# Proteins in small extracellular vesicles isolated from mouse cortex by papain digestion and density gradient [1-157 of 314]

Small extracellular vesicles were isolated from the cerebral cortex of adult C57BL/6J mice with a conventional method. Cortical tissue pooled from five animals was digested with papain, cleared by centrifugation and filtration, pelleted by ultracentrifugation, and purified on an iodixanol (OptiPrep) density gradient. The study presents this method as a reference for a gentler approach that collects vesicles released spontaneously by intact tissue, and notes that tissue digestion can add intracellular and synaptosome-like vesicles to the preparation.

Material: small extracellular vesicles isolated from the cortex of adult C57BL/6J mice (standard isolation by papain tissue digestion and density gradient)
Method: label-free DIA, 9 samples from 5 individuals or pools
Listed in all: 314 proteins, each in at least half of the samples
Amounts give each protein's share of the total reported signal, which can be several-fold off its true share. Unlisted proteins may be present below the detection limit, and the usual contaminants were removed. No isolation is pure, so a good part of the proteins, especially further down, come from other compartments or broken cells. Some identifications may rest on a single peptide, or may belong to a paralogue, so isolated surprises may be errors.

| Gene name | Protein id | Name | Abundance (%) | Seen in | Known location |
| --- | --- | --- | --- | --- | --- |
| Atp1b1 | P14094 | Sodium/potassium-transporting ATPase subunit beta-1 | 11 | 9/9 | cell membrane and apical cell membrane |
| Syp | Q62277 | Synaptophysin | 9.2 | 9/9 | cytoplasmic vesicle and secretory vesicle |
| Gfap/Vim/Krt76/… | P03995 | Glial fibrillary acidic protein | 7.3 | 9/9 | cytoplasm |
| Syngr3 | Q8R191 | Synaptogyrin-3 | 5.3 | 9/9 | cytoplasmic vesicle and secretory vesicle |
| Thy1 | P01831 | Thy-1 membrane glycoprotein | 4.9 | 9/9 | cell membrane |
| Atp6v0a2/Atp6v0a1 | P15920 | V-type proton ATPase 116 kDa subunit a 2 | 4 | 9/9 | cell membrane and endosome membrane |
| Gpm6a | P35802 | Neuronal membrane glycoprotein M6-a | 3.1 | 9/9 | cell membrane and cell projection |
| Syngr1 | O55100 | Synaptogyrin-1 | 2.9 | 9/9 | cytoplasmic vesicle and secretory vesicle |
| Sv2c/Sv2b/Sv2a | Q69ZS6 | Synaptic vesicle glycoprotein 2C | 2.3 | 9/9 | cytoplasmic vesicle and secretory vesicle |
| Plp1 | P60202 | Myelin proteolipid protein | 1.5 | 9/9 | cell membrane and myelin membrane |
| Atp4a/Atp1a3/Atp1a2/… | Q64436 | Potassium-transporting ATPase alpha chain 1 | 1.4 | 9/9 | apical cell membrane |
| Syt1/Syt2/Syt5 | P46096 | Synaptotagmin-1 | 1.4 | 9/9 | cytoplasmic vesicle and secretory vesicle membrane |
| Atp6v0c | P63082 | V-type proton ATPase 16 kDa proteolipid subunit c | 1.4 | 9/9 | cytoplasmic vesicle and clathrin-coated vesicle membrane |
| Slc17a7/Slc17a6 | Q3TXX4 | Vesicular glutamate transporter 1 | 1.4 | 9/9 | cytoplasmic vesicle and secretory vesicle |
| Sv2b/Sv2a | Q8BG39 | Synaptic vesicle glycoprotein 2B | 1 | 9/9 | cytoplasmic vesicle and secretory vesicle |
| Atp6ap1 | Q9R1Q9 | V-type proton ATPase subunit S1 | 1 | 9/9 | endoplasmic reticulum and cytoplasmic vesicle |
| Nptn | P97300 | Neuroplastin | 1 | 9/9 | cell membrane and postsynaptic density |
| Atp6v0d1 | P51863 | V-type proton ATPase subunit d 1 | 0.99 | 9/9 | membrane and lysosome |
| Gnai1/Gnai2/Gnao1/… | B2RSH2 | Guanine nucleotide-binding protein G(i) subunit alpha-1 | 0.84 | 9/9 | nucleus and cytoplasm |
| Slc32a1 | O35633 | Vesicular inhibitory amino acid transporter | 0.77 | 9/9 | cytoplasmic vesicle membrane and presynapse |
| Slc1a2 | P43006 | Excitatory amino acid transporter 2 | 0.63 | 9/9 | cell membrane |
| Gpm6b | P35803 | Neuronal membrane glycoprotein M6-b | 0.61 | 9/9 | membrane and cell membrane |
| Synpr | Q8BGN8 | Synaptoporin | 0.52 | 9/9 | cytoplasmic vesicle and secretory vesicle |
| Cnp | P16330 | 2',3'-cyclic-nucleotide 3'-phosphodiesterase | 0.51 | 9/9 | membrane and melanosome |
| Prkca/Prkcd/Prkcb/… | P20444 | Protein kinase C alpha type | 0.51 | 9/9 | cytoplasm and cell membrane |
| Gapdh | P16858 | Glyceraldehyde-3-phosphate dehydrogenase | 0.48 | 9/9 | cytoplasm and cytosol |
| Gpr37l1 | Q99JG2 | G-protein coupled receptor 37-like 1 | 0.42 | 8/9 | cell membrane and cell projection |
| Rtn1 | Q8K0T0 | Reticulon-1 | 0.4 | 9/9 | endoplasmic reticulum and Golgi |
| Mal2 | Q8BI08 | Protein MAL2 | 0.4 | 9/9 | cell membrane and apical cell membrane |
| Vamp3/Vamp2/Vamp1 | P63024 | Vesicle-associated membrane protein 3 | 0.38 | 9/9 | early endosome membrane and recycling endosome membrane |
| Mbp | P04370 | Myelin basic protein | 0.37 | 9/9 | myelin membrane and cytoplasm |
| Rtn3 | Q9ES97 | Reticulon-3 | 0.37 | 9/9 | endoplasmic reticulum and Golgi |
| Atp1b2 | P14231 | Sodium/potassium-transporting ATPase subunit beta-2 | 0.35 | 9/9 | cell membrane |
| H4c1 | P62806 | Histone H4 | 0.35 | 9/9 | nucleus and chromosome |
| Basp1 | Q91XV3 | Brain acid soluble protein 1 | 0.34 | 9/9 | cell membrane and cell projection |
| Slc12a5/Slc12a6 | Q91V14 | Solute carrier family 12 member 5 | 0.34 | 9/9 | cell membrane and cell projection |
| Ap2s1 | P62743 | AP-2 complex subunit sigma | 0.33 | 8/9 | cell membrane and membrane |
| Slc6a15/Slc6a17 | Q8BG16 | Sodium-dependent neutral amino acid transporter B(0)AT2 | 0.31 | 9/9 | membrane |
| Slc6a1 | P31648 | Sodium- and chloride-dependent GABA transporter 1 | 0.31 | 9/9 | cell membrane and presynapse |
| Cdc42/Rac1/Rhog | P60766 | Cell division control protein 42 homolog | 0.29 | 9/9 | cell membrane and midbody |
| M6pr | P24668 | Cation-dependent mannose-6-phosphate receptor | 0.29 | 9/9 | lysosome |
| Slc3a2 | P10852 | Amino acid transporter heavy chain SLC3A2 | 0.28 | 9/9 | apical cell membrane and cell membrane |
| Sema4d | O09126 | Semaphorin-4D | 0.28 | 9/9 | cell membrane |
| Stxbp1 | O08599 | Syntaxin-binding protein 1 | 0.27 | 9/9 | cytoplasm and cytosol |
| Cd47 | Q61735 | Leukocyte surface antigen CD47 | 0.27 | 9/9 | cell membrane |
| Tspan6/Tspan7 | O70401 | Tetraspanin-6 | 0.25 | 9/9 | membrane |
| Slc1a3 | P56564 | Excitatory amino acid transporter 1 | 0.24 | 9/9 | cell membrane |
| Atp8a1/Atp8a2 | P70704 | Phospholipid-transporting ATPase IA | 0.23 | 9/9 | cytoplasmic vesicle and secretory vesicle |
| Snap23/Snap25 | O09044 | Synaptosomal-associated protein 23 | 0.22 | 7/9 | cell membrane and synapse |
| Tmed10 | Q9D1D4 | Transmembrane emp24 domain-containing protein 10 | 0.22 | 9/9 | endoplasmic reticulum and Golgi |
| Vdac1 | Q60932 | Non-selective voltage-gated ion channel VDAC1 | 0.22 | 9/9 | mitochondrion and cell membrane |
| Pkm | P52480 | Pyruvate kinase PKM | 0.21 | 9/9 | cytoplasm and nucleus |
| Ckm/Ckb | P07310 | Creatine kinase M-type | 0.21 | 9/9 | cytoplasm |
| Camk2a/Camk2b/Camk2d | P11798 | Calcium/calmodulin-dependent protein kinase type II subunit alpha | 0.21 | 9/9 | cytoplasm and synapse |
| Atp2a2 | O55143 | Sarcoplasmic/endoplasmic reticulum calcium ATPase 2 | 0.19 | 9/9 | endoplasmic reticulum and sarcoplasmic reticulum membrane |
| Stx1a/Stx1b | O35526 | Syntaxin-1A | 0.19 | 9/9 | cytoplasmic vesicle and secretory vesicle |
| Rbm41 | Q8JZV4 | RNA-binding protein 41 | 0.18 | 5/9 |  |
| Eno1/Eno2/Eno3 | P17182 | Alpha-enolase | 0.18 | 9/9 | cytoplasm and cell membrane |
| Slc4a4/Slc4a10/Slc4a8 | O88343 | Electrogenic sodium bicarbonate cotransporter 1 | 0.17 | 7/9 | basolateral cell membrane and cell membrane |
| Sfn/Ywhag/Ywhae/… | O70456 | 14-3-3 protein sigma | 0.17 | 6/9 | cytoplasm and nucleus |
| Dnajc5 | P60904 | DnaJ homolog subfamily C member 5 | 0.17 | 9/9 | cytoplasm and cytosol |
| Mog | Q61885 | Myelin-oligodendrocyte glycoprotein | 0.16 | 9/9 | membrane |
| Ntm | Q99PJ0 | Neurotrimin | 0.16 | 9/9 | cell membrane |
| Atp2b1/Atp2b4/Atp2b2 | G5E829 | Plasma membrane calcium-transporting ATPase 1 | 0.15 | 9/9 | cell membrane and basolateral cell membrane |
| Tmed4/Tmed9 | Q8R1V4 | Transmembrane emp24 domain-containing protein 4 | 0.15 | 8/9 | endoplasmic reticulum |
| Rtn4 | Q99P72 | Reticulon-4 | 0.15 | 9/9 | endoplasmic reticulum and cell membrane |
| Aldoc/Aldoa | P05063 | Fructose-bisphosphate aldolase C | 0.15 | 9/9 |  |
| Gng12 | Q9DAS9 | Guanine nucleotide-binding protein G(I)/G(S)/G(O) subunit gamma-12 | 0.15 | 7/9 | cell membrane |
| Trap1 | Q9CQN1 | Heat shock protein 75 kDa, mitochondrial | 0.15 | 7/9 | mitochondrion |
| Slc25a3 | Q8VEM8 | Solute carrier family 25 member 3 | 0.15 | 9/9 | mitochondrion |
| Pitpna/Pitpnb | P53810 | Phosphatidylinositol transfer protein alpha isoform | 0.14 | 9/9 | cytoplasm and nucleus |
| Lman2 | Q9DBH5 | Vesicular integral-membrane protein VIP36 | 0.14 | 9/9 | Golgi |
| Cdipt | Q8VDP6 | CDP-diacylglycerol--inositol 3-phosphatidyltransferase | 0.14 | 9/9 | endoplasmic reticulum and cell membrane |
| Dpysl2/Crmp1/Dpysl3 | O08553 | Dihydropyrimidinase-related protein 2 | 0.14 | 9/9 | cytoplasm and cytosol |
| Serinc1 | Q9QZI8 | Serine incorporator 1 | 0.13 | 8/9 | endoplasmic reticulum |
| Tspan2 | Q922J6 | Tetraspanin-2 | 0.13 | 9/9 | membrane |
| Canx | P35564 | Calnexin | 0.13 | 9/9 | endoplasmic reticulum and mitochondrion |
| Dpp10/Dpp6 | Q6NXK7 | Inactive dipeptidyl peptidase 10 | 0.13 | 9/9 | cell membrane |
| Slc6a7 | Q6PGE7 | Sodium-dependent proline transporter | 0.13 | 9/9 | synaptic cell membrane |
| Smarce1/Nsf | O54941 | SWI/SNF-related matrix-associated actin-dependent regulator of chromatin subfamily E member 1 | 0.12 | 8/9 | nucleus |
| Atp6v1b2 | P62814 | V-type proton ATPase subunit B, brain isoform | 0.12 | 9/9 | apical cell membrane and melanosome |
| Slc6a6/Slc6a2/Slc6a13/… | O35316 | Sodium- and chloride-dependent taurine transporter | 0.12 | 8/9 | cell membrane |
| Hspa2/Hspa5/Hspa8 | P17156 | Heat shock-related 70 kDa protein 2 | 0.11 | 9/9 | cytoplasm and cytoskeleton |
| Vdac2 | Q60930 | Non-selective voltage-gated ion channel VDAC2 | 0.11 | 9/9 | mitochondrion and membrane |
| Ppia | P17742 | Peptidyl-prolyl cis-trans isomerase A | 0.11 | 7/9 | cytoplasm and secreted |
| Tmem30a | Q8VEK0 | Cell cycle control protein 50A | 0.11 | 9/9 | membrane and cell membrane |
| Prrt2 | E9PUL5 | Proline-rich transmembrane protein 2 | 0.11 | 9/9 | cell membrane and presynaptic cell membrane |
| Camkv | Q3UHL1 | CaM kinase-like vesicle-associated protein | 0.11 | 9/9 | cell membrane and cytoplasmic vesicle membrane |
| Atp6v1a | P50516 | V-type proton ATPase catalytic subunit A | 0.11 | 9/9 | cytoplasm and cytosol |
| Mdh1 | P14152 | Malate dehydrogenase, cytoplasmic | 0.11 | 6/9 | cytoplasm and cytosol |
| Ap2m1 | P84091 | AP-2 complex subunit mu | 0.11 | 9/9 | cell membrane and membrane |
| Gng2 | P63213 | Guanine nucleotide-binding protein G(I)/G(S)/G(O) subunit gamma-2 | 0.1 | 8/9 | cell membrane |
| Atp1b3 | P97370 | Sodium/potassium-transporting ATPase subunit beta-3 | 0.1 | 7/9 | apical cell membrane and basolateral cell membrane |
| Slc2a3 | P32037 | Solute carrier family 2, facilitated glucose transporter member 3 | 0.098 | 9/9 | cell membrane and perikaryon |
| Ctnnb1/Jup | Q02248 | Catenin beta-1 | 0.096 | 9/9 | cytoplasm and nucleus |
| Scamp1 | Q8K021 | Secretory carrier-associated membrane protein 1 | 0.095 | 7/9 | Golgi and recycling endosome membrane |
| Anxa5 | P48036 | Annexin A5 | 0.092 | 9/9 |  |
| Hba | P01942 | Hemoglobin subunit alpha | 0.092 | 8/9 |  |
| Atp6v1d | P57746 | V-type proton ATPase subunit D | 0.091 | 8/9 | membrane and cytoplasmic vesicle |
| Tuba3a/Tuba4a/Tubal3/… | P05214 | Tubulin alpha-3 chain | 0.09 | 7/9 | cytoplasm and cytoskeleton |
| Vsnl1/Hpcal4 | P62761 | Visinin-like protein 1 | 0.089 | 9/9 |  |
| Gcc2 | Q8CHG3 | GRIP and coiled-coil domain-containing protein 2 | 0.088 | 9/9 | cytoplasm and Golgi |
| Pld3 | O35405 | 5'-3' exonuclease PLD3 | 0.088 | 8/9 | endoplasmic reticulum and lysosome |
| Lman1 | Q9D0F3 | Protein ERGIC-53 | 0.088 | 8/9 | endoplasmic reticulum and Golgi |
| Hsp90aa1/Hsp90ab1/Hsp90b1 | P07901 | Heat shock protein HSP 90-alpha | 0.087 | 8/9 | nucleus and cytoplasm |
| Ap2a1/Ap2a2 | P17426 | AP-2 complex subunit alpha-1 | 0.083 | 8/9 | cell membrane and membrane |
| Cadm3 | Q99N28 | Cell adhesion molecule 3 | 0.082 | 8/9 | cell membrane and cell junction |
| Lamp1 | P11438 | Lysosome-associated membrane glycoprotein 1 | 0.081 | 9/9 | lysosome and endosome membrane |
| Syt7 | Q9R0N7 | Synaptotagmin-7 | 0.08 | 8/9 | cell membrane and presynaptic cell membrane |
| Gnaz/Gna11/Gnaq/… | O70443 | Guanine nucleotide-binding protein G(z) subunit alpha | 0.079 | 6/9 | membrane |
| Gpx4 | O70325 | Phospholipid hydroperoxide glutathione peroxidase GPX4 | 0.077 | 9/9 | mitochondrion and cytoplasm |
| Cd82 | P40237 | CD82 antigen | 0.076 | 9/9 | cell membrane and cytoplasmic vesicle |
| Tmx4 | Q8C0L0 | Thioredoxin-related transmembrane protein 4 | 0.076 | 9/9 | nucleus and endoplasmic reticulum |
| Arl8a/Arl8b | Q8VEH3 | ADP-ribosylation factor-like protein 8A | 0.075 | 9/9 | late endosome membrane and lysosome |
| Slc30a3 | P97441 | Probable proton-coupled zinc antiporter SLC30A3 | 0.075 | 9/9 | cytoplasmic vesicle and secretory vesicle |
| Rpl14 | Q9CR57 | Large ribosomal subunit protein eL14 | 0.073 | 9/9 | cytoplasm |
| Gnb4/Gnb1/Gnb2 | P29387 | Guanine nucleotide-binding protein subunit beta-4 | 0.073 | 9/9 |  |
| Atp5f1a | Q03265 | ATP synthase F(1) complex subunit alpha, mitochondrial | 0.071 | 9/9 | mitochondrion and cell membrane |
| Rab3d/Rab12/Rab8a/… | P35276 | Ras-related protein Rab-3D | 0.068 | 6/9 | cell membrane |
| Ttyh1 | Q9D3A9 | Protein tweety homolog 1 | 0.067 | 6/9 | cell membrane |
| Ggt7 | Q99JP7 | Glutathione hydrolase 7 | 0.067 | 8/9 | membrane |
| Nherf1 | P70441 | Na(+)/H(+) exchange regulatory cofactor NHE-RF1 | 0.066 | 9/9 | cytoplasm and apical cell membrane |
| Dsp | E9Q557 | Desmoplakin | 0.065 | 9/9 | cell junction and desmosome |
| Igsf8 | Q8R366 | Immunoglobulin superfamily member 8 | 0.065 | 9/9 | cell membrane |
| Slc25a4/Slc25a5 | P48962 | ADP/ATP translocase 1 | 0.064 | 8/9 | mitochondrion and membrane |
| Grm2/Grm3 | Q14BI2 | Metabotropic glutamate receptor 2 | 0.064 | 6/9 | cell membrane and synapse |
| Cntn1 | P12960 | Contactin-1 | 0.064 | 9/9 | cell membrane |
| Vdac3 | Q60931 | Non-selective voltage-gated ion channel VDAC3 | 0.064 | 9/9 | mitochondrion and membrane |
| Cd200 | O54901 | OX-2 membrane glycoprotein | 0.063 | 7/9 | cell membrane |
| Gng3 | P63216 | Guanine nucleotide-binding protein G(I)/G(S)/G(O) subunit gamma-3 | 0.063 | 6/9 | cell membrane |
| Calr | P14211 | Calreticulin | 0.063 | 6/9 | endoplasmic reticulum and cytoplasm |
| Nceh1 | Q8BLF1 | Neutral cholesterol ester hydrolase 1 | 0.063 | 9/9 | cell membrane and microsome |
| Gria1/Gria2/Gria4/… | P23818 | Glutamate receptor 1 | 0.062 | 9/9 | cell membrane and endoplasmic reticulum |
| Tmed2 | Q9R0Q3 | Transmembrane emp24 domain-containing protein 2 | 0.061 | 9/9 | cytoplasmic vesicle membrane and cytoplasmic vesicle |
| Ccdc39 | Q9D5Y1 | Coiled-coil domain-containing protein 39 | 0.06 | 8/9 | cytoplasm and cytoskeleton |
| Atp6v1e1 | P50518 | V-type proton ATPase subunit E 1 | 0.059 | 9/9 | apical cell membrane and cytoplasmic vesicle |
| Fabp5 | Q05816 | Fatty acid-binding protein 5 | 0.058 | 9/9 | cytoplasm and nucleus |
| Abhd12 | Q99LR1 | Lysophosphatidylserine lipase ABHD12 | 0.057 | 8/9 | endoplasmic reticulum and mitochondrion |
| Rps4x | P62702 | Small ribosomal subunit protein eS4 | 0.056 | 7/9 | cytoplasm and nucleus |
| Dnm1/Dnm2 | P39053 | Dynamin-1 | 0.056 | 6/9 | cell membrane and membrane |
| Tpi1 | P17751 | Triosephosphate isomerase | 0.055 | 7/9 | cytoplasm |
| Slc44a1 | Q6X893 | Choline transporter-like protein 1 | 0.055 | 8/9 | cell membrane and mitochondrion |
| Glul | P15105 | Glutamine synthetase | 0.055 | 8/9 | cytoplasm and cytosol |
| Hsd17b12 | O70503 | Very-long-chain 3-oxoacyl-CoA reductase | 0.055 | 9/9 | endoplasmic reticulum |
| Tppp | Q7TQD2 | Tubulin polymerization-promoting protein | 0.054 | 7/9 | Golgi and cytoplasm |
| Tmem35a | Q9D328 | Novel acetylcholine receptor chaperone | 0.052 | 8/9 | peroxisome and cytoplasmic vesicle |
| Rps2 | P25444 | Small ribosomal subunit protein uS5 | 0.05 | 9/9 | cytoplasm and nucleus |
| Eef1a1/Eef1a2 | P10126 | Elongation factor 1-alpha 1 | 0.049 | 8/9 | cytoplasm and nucleus |
| Cox6c | Q9CPQ1 | Cytochrome c oxidase subunit 6C | 0.049 | 7/9 | mitochondrion |
| Cltc | Q68FD5 | Clathrin heavy chain 1 | 0.048 | 8/9 | cytoplasmic vesicle membrane and membrane |
| Hsp90b1/Hsp90ab1 | P08113 | Endoplasmin | 0.048 | 5/9 | endoplasmic reticulum and sarcoplasmic reticulum lumen |
| Ergic1 | Q9DC16 | Endoplasmic reticulum-Golgi intermediate compartment protein 1 | 0.048 | 8/9 | endoplasmic reticulum and Golgi |
| Ahcyl2/Ahcyl1 | Q68FL4 | Putative adenosylhomocysteinase 3 | 0.048 | 7/9 | cytoplasm and microsome |
| Sirpa | P97797 | Tyrosine-protein phosphatase non-receptor type substrate 1 | 0.048 | 7/9 | membrane |
| Scamp5 | Q9JKD3 | Secretory carrier-associated membrane protein 5 | 0.048 | 7/9 | cell membrane and Golgi |
| Surf4 | Q64310 | Surfeit locus protein 4 | 0.046 | 6/9 | endoplasmic reticulum and Golgi |
| Ptdss2 | Q9Z1X2 | Phosphatidylserine synthase 2 | 0.046 | 5/9 | endoplasmic reticulum and membrane |

Synaptic vesicle proteins dominate the top of the list, next to the Na+/K+-ATPase beta-1 subunit: synaptophysin, synaptogyrins, SV2 glycoproteins, synaptotagmin, the vesicular glutamate and GABA transporters, and several V-ATPase subunits. This fits the concern that tissue dissociation releases synaptic and other intracellular membranes alongside true extracellular vesicles. Myelin proteins (PLP1, CNP, MBP) and astrocyte markers (GFAP, GLAST/GLT-1) are also present. Values are each protein's share of the total signal in the sample, not absolute amounts. The nine replicates derive from tissue pooled from five mice, so they are not independent animals.